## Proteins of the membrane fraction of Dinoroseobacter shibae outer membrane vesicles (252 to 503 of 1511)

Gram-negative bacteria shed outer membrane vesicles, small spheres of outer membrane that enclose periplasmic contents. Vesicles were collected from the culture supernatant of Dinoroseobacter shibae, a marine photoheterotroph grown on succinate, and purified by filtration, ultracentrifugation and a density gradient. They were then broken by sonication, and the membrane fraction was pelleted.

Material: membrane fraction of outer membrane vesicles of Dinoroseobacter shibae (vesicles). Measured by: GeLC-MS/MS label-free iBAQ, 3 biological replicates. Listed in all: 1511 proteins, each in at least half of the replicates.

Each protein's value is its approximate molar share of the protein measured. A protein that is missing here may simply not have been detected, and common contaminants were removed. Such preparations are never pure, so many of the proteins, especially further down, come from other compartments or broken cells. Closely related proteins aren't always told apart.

Dshi_0954 (GTP-binding protein YchF[Dinoroseobacter shibae DFL-12 DSM 16493]): 370 ppm; rpsL (Small ribosomal subunit protein uS12) [A8LM43]: 370 ppm; dnaJ (Chaperone protein DnaJ) [A8LQ63]: 370 ppm; Dshi_1187 (SurA domain protein[Dinoroseobacter shibae DFL-12 DSM 16493]): 370 ppm; Dshi_1470 (Histidine phosphotransferase ChpT C-terminal domain-containing protein): 370 ppm; rplE (Large ribosomal subunit protein uL5) [A8LM69]: 360 ppm; ftsQ (Cell division protein FtsQ) [A8LS59]: 360 ppm; Dshi_3388 (polysaccharide chain length determinant protein[Dinoroseobacter shibae DFL-12 DSM 16493]): 360 ppm; Dshi_3157 (TRAP transporter - DctP subunit[Dinoroseobacter shibae DFL-12 DSM 16493]): 360 ppm; Dshi_3288 (DNA-binding protein HU[Dinoroseobacter shibae DFL-12 DSM 16493]): 350 ppm; proA (Gamma-glutamyl phosphate reductase) [A8LK12]: 340 ppm; Dshi_2943 (DUF2125 domain-containing protein): 340 ppm; Dshi_2182 (putative 3-oxoacyl-[acyl-carrier-protein][Dinoroseobacter shibae DFL-12 DSM 16493]): 340 ppm; Dshi_0821 (glycine hydroxymethyltransferase[Dinoroseobacter shibae DFL-12 DSM 16493]): 340 ppm; rpsN (Small ribosomal subunit protein uS14) [A8LM70]: 340 ppm; Dshi_2799 (sulfide dehydrogenase [flavocytochrome c][Dinoroseobacter shibae DFL-12 DSM 16493]): 340 ppm; tsf (Elongation factor Ts) [A8LK92]: 340 ppm; Dshi_2251 (3,4-dihydroxy-2-butanone 4-phosphate synthase[Dinoroseobacter shibae DFL-12 DSM 16493]): 340 ppm; Dshi_3424 (Porin): 340 ppm; apt (Adenine phosphoribosyltransferase) [A8LPV7]: 340 ppm; Dshi_2940 (OmpA-like domain-containing protein): 330 ppm; Dshi_3752 (protein of unknown function DUF1403[Dinoroseobacter shibae DFL-12 DSM 16493]): 330 ppm; Dshi_1395 (acetyl-CoA carboxylase[Dinoroseobacter shibae DFL-12 DSM 16493]): 330 ppm.
rplB (Large ribosomal subunit protein uL2) [A8LM57]: 330 ppm; Dshi_0819 (Lipoprotein): 330 ppm; accD (Acetyl-coenzyme A carboxylase carboxyl transferase subunit beta) [A8LKN7]: 320 ppm; Dshi_3264 (flagellar MS-ring protein FliF[Dinoroseobacter shibae DFL-12 DSM 16493]): 320 ppm; Dshi_0565 (Imelysin-like domain-containing protein): 320 ppm; rplA (Large ribosomal subunit protein uL1) [A8LLK0]: 320 ppm; Dshi_1800 (indole-3-glycerol phosphate synthase[Dinoroseobacter shibae DFL-12 DSM 16493]): 310 ppm; Dshi_3577 (UTP-glucose-1-phosphate uridylyltransferase[Dinoroseobacter shibae DFL-12 DSM 16493]): 310 ppm; Dshi_0974 (extracellular solute-binding protein family 1[Dinoroseobacter shibae DFL-12 DSM 16493]): 310 ppm; Dshi_1498 (putative membrane-associated zinc[Dinoroseobacter shibae DFL-12 DSM 16493]): 300 ppm; Dshi_3351 (putative membrane protein of unknown function[Dinoroseobacter shibae DFL-12 DSM 16493]): 300 ppm; Dshi_2964 (putative basic membrane protein[Dinoroseobacter shibae DFL-12 DSM 16493]): 300 ppm; Dshi_3426 (adenosylhomocysteinase[Dinoroseobacter shibae DFL-12 DSM 16493]): 290 ppm; Dshi_1008 (enoyl-(acyl-carrier-protein) reductase[Dinoroseobacter shibae DFL-12 DSM 16493]): 290 ppm; Dshi_2924 (pyrophosphate phospho-hydrolase[Dinoroseobacter shibae DFL-12 DSM 16493]): 290 ppm; rpsB (Small ribosomal subunit protein uS2) [A8LK91]: 290 ppm; Dshi_3101 (OmpA domain protein[Dinoroseobacter shibae DFL-12 DSM 16493]): 290 ppm; Dshi_3358 (protein of unknown function DUF1217[Dinoroseobacter shibae DFL-12 DSM 16493]): 290 ppm; Dshi_2666 (MSP domain-containing protein): 280 ppm; Dshi_1459 (DUF2059 domain-containing protein): 280 ppm; Dshi_0081 (3-isopropylmalate dehydrogenase[Dinoroseobacter shibae DFL-12 DSM 16493]): 280 ppm; Dshi_2385 (Zinc finger DksA/TraR C4-type domain-containing protein): 280 ppm; Dshi_0362 (peptidase M16 protein[Dinoroseobacter shibae DFL-12 DSM 16493]): 280 ppm.
hemE (Uroporphyrinogen decarboxylase) [A8LIJ7]: 280 ppm; Dshi_1234 (NAD(P)(+) transhydrogenase[Dinoroseobacter shibae DFL-12 DSM 16493]): 270 ppm; Dshi_0259 (NusG antitermination factor[Dinoroseobacter shibae DFL-12 DSM 16493]): 270 ppm; Dshi_3647 (conjugation TrbI family protein[Dinoroseobacter shibae DFL-12 DSM 16493]): 270 ppm; Dshi_1153 (nitrite/sulfite reductase hemoprotein[Dinoroseobacter shibae DFL-12 DSM 16493]): 270 ppm; Dshi_3281 (putative endonuclease/exonuclease/phosphatase[Dinoroseobacter shibae DFL-12 DSM 16493]): 260 ppm; Dshi_2130 (putative colicin V production protein[Dinoroseobacter shibae DFL-12 DSM 16493]): 260 ppm; Dshi_2728 (phosphoribosylamine--glycine ligase[Dinoroseobacter shibae DFL-12 DSM 16493]): 260 ppm; Dshi_3210 (putative phospholipase D protein[Dinoroseobacter shibae DFL-12 DSM 16493]): 250 ppm; Dshi_2159 (pyruvate dehydrogenase E1 component subunit[Dinoroseobacter shibae DFL-12 DSM 16493]): 250 ppm; Dshi_3547 (cytochrome c2[Dinoroseobacter shibae DFL-12 DSM 16493]): 250 ppm; Dshi_0267 (Parvulin-like PPIase): 250 ppm; rplK (Large ribosomal subunit protein uL11) [A8LLJ9]: 250 ppm; pepA (Probable cytosol aminopeptidase) [A8LI79]: 250 ppm; Dshi_0517 (ribose/xylose/arabinose/galactoside ABC-type[Dinoroseobacter shibae DFL-12 DSM 16493]): 240 ppm; Dshi_1171 (penicillin-binding protein[Dinoroseobacter shibae DFL-12 DSM 16493]): 240 ppm; Dshi_1060 (Transferrin-binding protein B C-lobe/N-lobe beta-barrel domain-containing protein): 240 ppm; Dshi_0547 (ABC-type sugar / sn-glycerol 3-phosphate[Dinoroseobacter shibae DFL-12 DSM 16493]): 240 ppm; Dshi_3240 (aspartate-semialdehyde dehydrogenase[Dinoroseobacter shibae DFL-12 DSM 16493]): 240 ppm; Dshi_1738 (transketolase 1[Dinoroseobacter shibae DFL-12 DSM 16493]): 240 ppm; Dshi_1858 (protein-export membrane protein[Dinoroseobacter shibae DFL-12 DSM 16493]): 240 ppm; Dshi_0390 (D-ribose-binding periplasmic protein precursor[Dinoroseobacter shibae DFL-12 DSM 16493]): 240 ppm; Dshi_3417 (Mitochondrial inner membrane protein): 240 ppm.
Dshi_1313 (NADH-quinone oxidoreductase, E subunit[Dinoroseobacter shibae DFL-12 DSM 16493]): 240 ppm; atpG (ATP synthase gamma chain) [A8LJR5]: 240 ppm; Dshi_1977 (periplasmic binding protein[Dinoroseobacter shibae DFL-12 DSM 16493]): 230 ppm; Dshi_2215 (DUF481 domain-containing protein): 230 ppm; Dshi_3312 (PEP-CTERM protein-sorting domain-containing protein): 230 ppm; Dshi_3074 (TPR domain protein[Dinoroseobacter shibae DFL-12 DSM 16493]): 230 ppm; ubiE (Ubiquinone/menaquinone biosynthesis C-methyltransferase UbiE) [A8LNK7]: 230 ppm; Dshi_3457 (chromosome partitioning protein ParA[Dinoroseobacter shibae DFL-12 DSM 16493]): 230 ppm; Dshi_1108 (Tol-Pal system TolQ[Dinoroseobacter shibae DFL-12 DSM 16493]): 230 ppm; glmU (Bifunctional protein GlmU) [A8LIS2]: 230 ppm; Dshi_2659 (carbon monoxide dehydrogenase large chain[Dinoroseobacter shibae DFL-12 DSM 16493]): 230 ppm; purM (Phosphoribosylformylglycinamidine cyclo-ligase) [A8LNB8]: 230 ppm; trpB (Tryptophan synthase beta chain) [A8LSF9]: 230 ppm; Dshi_1084 (Transmembrane protein): 230 ppm; rpoC (DNA-directed RNA polymerase subunit beta') [A8LM41]: 230 ppm; Dshi_1957 (Uncharacterized protein): 230 ppm; Dshi_1948 (putative basic membrane protein[Dinoroseobacter shibae DFL-12 DSM 16493]): 230 ppm; Dshi_2662 (Solute-binding protein family 3/N-terminal domain-containing protein): 220 ppm; Dshi_2472 (peptidoglycan synthetase ftsI precursor[Dinoroseobacter shibae DFL-12 DSM 16493]): 220 ppm; Dshi_0674 (coproporphyrinogen 3 oxidase[Dinoroseobacter shibae DFL-12 DSM 16493]): 220 ppm; Dshi_0600 (MORN repeat-containing protein[Dinoroseobacter shibae DFL-12 DSM 16493]): 220 ppm; Dshi_1263 (efflux transporter[Dinoroseobacter shibae DFL-12 DSM 16493]): 220 ppm; Dshi_1863 (seryl-tRNA synthetase[Dinoroseobacter shibae DFL-12 DSM 16493]): 220 ppm.
Dshi_3267 (flagellar biosynthesis protein FliP[Dinoroseobacter shibae DFL-12 DSM 16493]): 220 ppm; Dshi_1409 (Flagellar motor switch protein FliN-like C-terminal domain-containing protein): 220 ppm; Dshi_0338 (metallo-beta-lactamase family protein[Dinoroseobacter shibae DFL-12 DSM 16493]): 220 ppm; Dshi_1295 (HAD-superfamily hydrolase[Dinoroseobacter shibae DFL-12 DSM 16493]): 220 ppm; Dshi_3826 (enoyl-CoA hydratase (PaaF) and 3-hydroxyacyl-CoA[Dinoroseobacter shibae DFL-12 DSM 16493]): 220 ppm; Dshi_3607 (ErfK/YbiS/YcfS/YnhG family protein[Dinoroseobacter shibae DFL-12 DSM 16493]): 220 ppm; Dshi_0377 (Uncharacterized protein): 220 ppm; Dshi_1199 (inositol-phosphate phosphatase[Dinoroseobacter shibae DFL-12 DSM 16493]): 220 ppm; Dshi_1558 (Uncharacterized protein): 210 ppm; Dshi_2944 (Extensin-like C-terminal domain-containing protein): 210 ppm; Dshi_1099 (peptide methionine sulfoxide reductase[Dinoroseobacter shibae DFL-12 DSM 16493]): 210 ppm; Dshi_3338 (penicillin-insensitive murein endopeptidase[Dinoroseobacter shibae DFL-12 DSM 16493]): 210 ppm; Dshi_1118 (Calcineurin-like phosphoesterase domain-containing protein): 210 ppm; Dshi_0164 (lytic murein transglycosylase[Dinoroseobacter shibae DFL-12 DSM 16493]): 210 ppm; Dshi_3285 (putative thioredoxin[Dinoroseobacter shibae DFL-12 DSM 16493]): 210 ppm; Dshi_1570 (Lipoprotein): 210 ppm; Dshi_0793 (O-acetylhomoserine/O-acetylserine sulfhydrylase[Dinoroseobacter shibae DFL-12 DSM 16493]): 210 ppm; Dshi_1713 (phosphoribosylformylglycinamidine synthase II[Dinoroseobacter shibae DFL-12 DSM 16493]): 210 ppm; gltX2 (Glutamate--tRNA ligase 2) [A8LIP0]: 210 ppm; Dshi_2189 (2,3-cyclic-nucleotide 2-phosphodiesterase[Dinoroseobacter shibae DFL-12 DSM 16493]): 210 ppm; Dshi_2897 (Uncharacterized protein): 200 ppm; Dshi_2048 (Mce/MlaD domain-containing protein): 200 ppm; Dshi_0825 (AMP-dependent synthetase and ligase[Dinoroseobacter shibae DFL-12 DSM 16493]): 200 ppm.
Dshi_2387 (carbamoyl-phosphate synthase[Dinoroseobacter shibae DFL-12 DSM 16493]): 200 ppm; eno (Enolase) [A8LQL4]: 200 ppm; Dshi_1634 (putative alpha/beta hydrolase[Dinoroseobacter shibae DFL-12 DSM 16493]): 200 ppm; Dshi_1353 (extracellular solute-binding protein family 1[Dinoroseobacter shibae DFL-12 DSM 16493]): 200 ppm; Dshi_0762 (aminotransferase class I and II[Dinoroseobacter shibae DFL-12 DSM 16493]): 200 ppm; hslU (ATP-dependent protease ATPase subunit HslU) [A8LPA9]: 200 ppm; psuG (Pseudouridine-5'-phosphate glycosidase) [A8LQI0]: 200 ppm; Dshi_0128 (Uncharacterized protein): 200 ppm; Dshi_0008 (Uncharacterized protein): 200 ppm; Dshi_3082 (Thiol:disulfide interchange protein DsbD N-terminal domain-containing protein): 190 ppm; Dshi_1083 (RDD domain containing protein[Dinoroseobacter shibae DFL-12 DSM 16493]): 190 ppm; Dshi_1606 (single stranded DNA-binding protein[Dinoroseobacter shibae DFL-12 DSM 16493]): 190 ppm; Dshi_0161 (possible cobalt transporter, subunit CbtA[Dinoroseobacter shibae DFL-12 DSM 16493]): 190 ppm; Dshi_0566 (Twin-arginine translocation pathway signal): 190 ppm; Dshi_2704 (porphobilinogen deaminase[Dinoroseobacter shibae DFL-12 DSM 16493]): 190 ppm; Dshi_3453 (transcription termination factor Rho[Dinoroseobacter shibae DFL-12 DSM 16493]): 190 ppm; Dshi_2010 (phosphonates import ATP-binding protein[Dinoroseobacter shibae DFL-12 DSM 16493]): 190 ppm; argG (Argininosuccinate synthase) [A8LPE0]: 190 ppm; rlmN (Dual-specificity RNA methyltransferase RlmN) [A8LNF0]: 190 ppm; Dshi_3958 (DSBA oxidoreductase[Dinoroseobacter shibae DFL-12 DSM 16493]): 180 ppm; gatA (Glutamyl-tRNA(Gln) amidotransferase subunit A) [A8LJ23]: 180 ppm; Dshi_2604 (DUF805 domain-containing protein): 180 ppm; Dshi_1652 (putative bacterial solute-binding protein 1[Dinoroseobacter shibae DFL-12 DSM 16493]): 180 ppm.
Dshi_1519 (Uncharacterized protein): 180 ppm; Dshi_0724 (DUF4174 domain-containing protein): 180 ppm; Dshi_1747 (acylating methylmalonate-semialdehyde[Dinoroseobacter shibae DFL-12 DSM 16493]): 180 ppm; coaD (Phosphopantetheine adenylyltransferase) [A8LME1]: 180 ppm; Dshi_3335 (protein of unknown function YGGT[Dinoroseobacter shibae DFL-12 DSM 16493]): 180 ppm; Dshi_2135 (short chain dehydrogenase / reductase[Dinoroseobacter shibae DFL-12 DSM 16493]): 180 ppm; Dshi_2426 (Peptidase S8/S53 domain-containing protein): 180 ppm; Dshi_1326 (NADH-ubiquinone oxidoreductase chain 4L[Dinoroseobacter shibae DFL-12 DSM 16493]): 180 ppm; Dshi_3332 (sensor histidine kinase/response regulator[Dinoroseobacter shibae DFL-12 DSM 16493]): 180 ppm; Dshi_3430 (photosynthetic apparatus regulatory protein[Dinoroseobacter shibae DFL-12 DSM 16493]): 180 ppm; Dshi_3528 (geranylgeranyl reductase[Dinoroseobacter shibae DFL-12 DSM 16493]): 180 ppm; Dshi_3468 (peptide methionine sulfoxide reductase[Dinoroseobacter shibae DFL-12 DSM 16493]): 170 ppm; Dshi_2020 (phosphoglucomutase[Dinoroseobacter shibae DFL-12 DSM 16493]): 170 ppm; Dshi_1163 (efflux transporter[Dinoroseobacter shibae DFL-12 DSM 16493]): 170 ppm; Dshi_0662 (cytochrome c oxidase[Dinoroseobacter shibae DFL-12 DSM 16493]): 170 ppm; Dshi_2865 (succinate dehydrogenas flavoprotein subunit[Dinoroseobacter shibae DFL-12 DSM 16493]): 170 ppm; Dshi_0912 (thiazole biosynthesis family protein[Dinoroseobacter shibae DFL-12 DSM 16493]): 170 ppm; Dshi_1722 (HTH merR-type domain-containing protein): 170 ppm; pnp (Polyribonucleotide nucleotidyltransferase) [A8LKE7]: 170 ppm; Dshi_3792 (extracellular solute-binding protein family 5[Dinoroseobacter shibae DFL-12 DSM 16493]): 170 ppm; Dshi_2933 (ATP synhtase epsilon chain[Dinoroseobacter shibae DFL-12 DSM 16493]): 170 ppm; Dshi_3316 (phosphoserine phosphatase[Dinoroseobacter shibae DFL-12 DSM 16493]): 170 ppm; Dshi_0899 (Uncharacterized protein): 170 ppm.
Dshi_1604 (putative enoyl-CoA hydratase[Dinoroseobacter shibae DFL-12 DSM 16493]): 170 ppm; Dshi_3982 (conjugation TrbI family protein[Dinoroseobacter shibae DFL-12 DSM 16493]): 170 ppm; Dshi_1745 (CBS domain-containing protein): 170 ppm; Dshi_2639 (carbamoyl-phosphate synthase large chain[Dinoroseobacter shibae DFL-12 DSM 16493]): 170 ppm; Dshi_2017 (sn-glycerol-3-phosphate import ATP-binding[Dinoroseobacter shibae DFL-12 DSM 16493]): 170 ppm; Dshi_2038 (putative altronate hydrolase[Dinoroseobacter shibae DFL-12 DSM 16493]): 160 ppm; Dshi_3561 (transcription elongation protein nusA[Dinoroseobacter shibae DFL-12 DSM 16493]): 160 ppm; Dshi_0753 (high-affinity nickel-transporter[Dinoroseobacter shibae DFL-12 DSM 16493]): 160 ppm; Dshi_0895 (peptidase S1 and S6 chymotrypsin/Hap[Dinoroseobacter shibae DFL-12 DSM 16493]): 160 ppm; Dshi_3088 (Lipoprotein): 160 ppm; Dshi_3431 (regulatory protein SenC[Dinoroseobacter shibae DFL-12 DSM 16493]): 160 ppm; Dshi_1900 (phosphomannomutase/phosphoglucomutase[Dinoroseobacter shibae DFL-12 DSM 16493]): 160 ppm; Dshi_0141 (toluene tolerance family protein[Dinoroseobacter shibae DFL-12 DSM 16493]): 160 ppm; Dshi_1110 (conserved hypothetical protein[Dinoroseobacter shibae DFL-12 DSM 16493]): 160 ppm; Dshi_3524 (reaction center protein M chain[Dinoroseobacter shibae DFL-12 DSM 16493]): 160 ppm; Dshi_3044 (feruloyl esterase[Dinoroseobacter shibae DFL-12 DSM 16493]): 160 ppm; Dshi_2061 (aspartokinase[Dinoroseobacter shibae DFL-12 DSM 16493]): 150 ppm; glmM (Phosphoglucosamine mutase) [A8LS40]: 150 ppm; Dshi_0281 (YHS domain protein[Dinoroseobacter shibae DFL-12 DSM 16493]): 150 ppm; Dshi_1540 (protease[Dinoroseobacter shibae DFL-12 DSM 16493]): 150 ppm; Dshi_2585 (Copper-binding protein): 150 ppm; Dshi_2857 (Uncharacterized protein): 150 ppm; Dshi_3508 (phytoene dehydrogenase[Dinoroseobacter shibae DFL-12 DSM 16493]): 150 ppm.
Dshi_4203 (TRAP transporter - DctP subunit precursor[Dinoroseobacter shibae DFL-12 DSM 16493]): 150 ppm; hisS (Histidine--tRNA ligase) [A8LKA5]: 150 ppm; Dshi_3127 (sugar ABC transporter[Dinoroseobacter shibae DFL-12 DSM 16493]): 150 ppm; Dshi_0798 (acetylornithine and succinylornithine[Dinoroseobacter shibae DFL-12 DSM 16493]): 150 ppm; Dshi_3433 (putative PAS/PAC sensor protein[Dinoroseobacter shibae DFL-12 DSM 16493]): 150 ppm; leuS (Leucine--tRNA ligase) [A8LJY0]: 150 ppm; Dshi_1095 (aldehyde dehydrogenase[Dinoroseobacter shibae DFL-12 DSM 16493]): 150 ppm; Dshi_1087 (TRAP transporter solute receptor[Dinoroseobacter shibae DFL-12 DSM 16493]): 150 ppm; Dshi_1734 (DUF1499 domain-containing protein): 150 ppm; argB (Acetylglutamate kinase) [A8LM96]: 150 ppm; pgk (Phosphoglycerate kinase) [A8LQM4]: 150 ppm; Dshi_3596 (multicopper oxidase[Dinoroseobacter shibae DFL-12 DSM 16493]): 150 ppm; Dshi_1168 (aminotransferase class I and II[Dinoroseobacter shibae DFL-12 DSM 16493]): 140 ppm; Dshi_0481 (Sulphur oxidation protein SoxZ): 140 ppm; Dshi_2236 (Uncharacterized protein): 140 ppm; Dshi_0062 (2-octaprenyl-6-methoxyphenol hydroxylase[Dinoroseobacter shibae DFL-12 DSM 16493]): 140 ppm; atpH (ATP synthase subunit delta) [A8LJR7]: 140 ppm; Dshi_0896 (Uncharacterized protein): 140 ppm; Dshi_1493 (uridylate kinase[Dinoroseobacter shibae DFL-12 DSM 16493]): 140 ppm; Dshi_0255 (protein of unknown function DUF1013[Dinoroseobacter shibae DFL-12 DSM 16493]): 140 ppm; Dshi_1704 (putative high-affinity zinc uptake system[Dinoroseobacter shibae DFL-12 DSM 16493]): 140 ppm; napA (Periplasmic nitrate reductase) [A8LLY9]: 140 ppm; Dshi_0204 (acyl-CoA dehydrogenase[Dinoroseobacter shibae DFL-12 DSM 16493]): 140 ppm.
Dshi_2132 (amidophosphoribosyltransferase precursor[Dinoroseobacter shibae DFL-12 DSM 16493]): 140 ppm; Dshi_0884 (oligopeptide/dipeptide ABC transporter[Dinoroseobacter shibae DFL-12 DSM 16493]): 140 ppm; Dshi_1140 (cytochrome c oxidase subunit II[Dinoroseobacter shibae DFL-12 DSM 16493]): 140 ppm; Dshi_3063 (Thiol:disulfide interchange protein TlpA[Dinoroseobacter shibae DFL-12 DSM 16493]): 140 ppm; Dshi_3807 (NADH dehydrogenase (quinone)[Dinoroseobacter shibae DFL-12 DSM 16493]): 140 ppm; Dshi_1115 (ATP-dependent metalloprotease FtsH[Dinoroseobacter shibae DFL-12 DSM 16493]): 140 ppm; Dshi_0146 (3-mercaptopyruvate sulfurtransferase[Dinoroseobacter shibae DFL-12 DSM 16493]): 140 ppm; Dshi_0832 (Peptidase M48 Ste24p): 140 ppm; Dshi_1005 (putative ribonuclease BN[Dinoroseobacter shibae DFL-12 DSM 16493]): 140 ppm; Dshi_2373 (replicative DNA helicase[Dinoroseobacter shibae DFL-12 DSM 16493]): 140 ppm; Dshi_0073 (anti-sigma-factor antagonist[Dinoroseobacter shibae DFL-12 DSM 16493]): 140 ppm; Dshi_2317 (cyclopropane-fatty-acyl-phospholipid synthase[Dinoroseobacter shibae DFL-12 DSM 16493]): 140 ppm; Dshi_3928 (homocysteine S-methyltransferase[Dinoroseobacter shibae DFL-12 DSM 16493]): 130 ppm; Dshi_0275 (30S ribosomal protein S10[Dinoroseobacter shibae DFL-12 DSM 16493]): 130 ppm; Dshi_3123 (Uncharacterized protein conserved in bacteria): 130 ppm; Dshi_2157 (Septum formation initiator): 130 ppm; Dshi_2314 (putative cysteine synthase A[Dinoroseobacter shibae DFL-12 DSM 16493]): 130 ppm; Dshi_2653 (putative leucine-responsive regulatory protein[Dinoroseobacter shibae DFL-12 DSM 16493]): 130 ppm; Dshi_2158 (pyruvate dehydrogenase E1 component subunit[Dinoroseobacter shibae DFL-12 DSM 16493]): 130 ppm; Dshi_1594 (putative alpha/beta hydrolase[Dinoroseobacter shibae DFL-12 DSM 16493]): 130 ppm; rpsK (Small ribosomal subunit protein uS11) [A8LM80]: 130 ppm; Dshi_0472 (Uncharacterized protein): 130 ppm; Dshi_1780 (Lipoprotein): 130 ppm.
Dshi_1960 (phosphodiesterase/nucleotide pyrophosphatase[Dinoroseobacter shibae DFL-12 DSM 16493]): 130 ppm; Dshi_3397 (TRAP transporter - DctP subunit[Dinoroseobacter shibae DFL-12 DSM 16493]): 130 ppm; sfsA (Sugar fermentation stimulation protein homolog) [A8LKM4]: 130 ppm; Dshi_3367 (2-polyprenylphenol 6-hydroxylase[Dinoroseobacter shibae DFL-12 DSM 16493]): 130 ppm; Dshi_0171 (sirohydrochlorin cobaltochelatase[Dinoroseobacter shibae DFL-12 DSM 16493]): 130 ppm; Dshi_0714 (protein of unknown function DUF6 transmembrane[Dinoroseobacter shibae DFL-12 DSM 16493]): 120 ppm; Dshi_3045 (putative glycosyl transferase[Dinoroseobacter shibae DFL-12 DSM 16493]): 120 ppm; Dshi_2823 (aldo/keto reductase[Dinoroseobacter shibae DFL-12 DSM 16493]): 120 ppm; Dshi_1133 (lytic transglycosylase catalytic[Dinoroseobacter shibae DFL-12 DSM 16493]): 120 ppm; ilvD (Dihydroxy-acid dehydratase) [A8LKN5]: 120 ppm; Dshi_2197 (hypothetical protein[Dinoroseobacter shibae DFL-12 DSM 16493]): 120 ppm; Dshi_3355 (DNA gyrase subunit B[Dinoroseobacter shibae DFL-12 DSM 16493]): 120 ppm; Dshi_0768 (thymidylate synthase[Dinoroseobacter shibae DFL-12 DSM 16493]): 120 ppm; Dshi_1518 (Inner-membrane translocator): 120 ppm; Dshi_1845 (putative flagellar motor switch protein fliG[Dinoroseobacter shibae DFL-12 DSM 16493]): 120 ppm; Dshi_0361 (peptidase M16 protein[Dinoroseobacter shibae DFL-12 DSM 16493]): 120 ppm; Dshi_3518 (bacteriachlorophyllide reductase iron protein[Dinoroseobacter shibae DFL-12 DSM 16493]): 120 ppm; Dshi_1009 (beta-ketoacyl synthase[Dinoroseobacter shibae DFL-12 DSM 16493]): 120 ppm; Dshi_1892 (Uncharacterized protein): 120 ppm; Dshi_0847 (dihydroorotate oxidase[Dinoroseobacter shibae DFL-12 DSM 16493]): 120 ppm; Dshi_0617 (chaperone protein clpB[Dinoroseobacter shibae DFL-12 DSM 16493]): 120 ppm; ispG (4-hydroxy-3-methylbut-2-en-1-yl diphosphate synthase (flavodoxin)) [A8LI72]: 120 ppm.